## Rattus norvegicus Gabrb3 – Gamma-aminobutyric acid receptor subunit beta-3 [P63079]

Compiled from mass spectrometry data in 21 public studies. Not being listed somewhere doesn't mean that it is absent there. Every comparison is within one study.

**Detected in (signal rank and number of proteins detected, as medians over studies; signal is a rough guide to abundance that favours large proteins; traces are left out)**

  medial amygdala; no. 1100 of 4500 (1 study)
  nucleus accumbens; no. 2100 of 5900 (2 studies, 1800 to 2300)
  cortical neurons; no. 1900 of 4700 (1 study)
  cerebellum molecular layer; no. 2000 of 5100 (1 study)
  brain; no. 1600 of 3300 (5 studies, 810 to 2700)
  hippocampus; no. 2200 of 4800 (5 studies, 1400 to 3000)
  frontal cortex; no. 2500 of 5800 (2 studies, 2500 to 2600)
  spinal cord; no. 2900 of 6600 (3 studies, 2000 to 4100)
  neocortex; no. 2200 of 3300 (1 study)
  cerebellar white matter; no. 3400 of 4900 (1 study)

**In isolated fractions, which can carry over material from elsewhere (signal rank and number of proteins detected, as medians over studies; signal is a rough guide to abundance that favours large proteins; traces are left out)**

  hippocampus, synaptoneurosomes; no. 960 of 3800 (1 study)

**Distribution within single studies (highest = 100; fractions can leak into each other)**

  brain 100

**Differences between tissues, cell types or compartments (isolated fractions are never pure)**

  liver vs brain [Rattus norvegicus]: quantified only in brain (n=8, technical repeats)